Title: Sus scrofa RBMS3 – RNA-binding motif, single-stranded-interacting protein 3 isoform X3

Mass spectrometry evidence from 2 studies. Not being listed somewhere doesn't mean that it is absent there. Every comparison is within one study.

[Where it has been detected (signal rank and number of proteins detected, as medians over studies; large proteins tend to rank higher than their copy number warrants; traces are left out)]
  lung upper lobe — #110 of 2900 (1 study)
  lung lower lobe — #130 of 3200 (1 study)
  lung — #2500 of 6100 (1 study)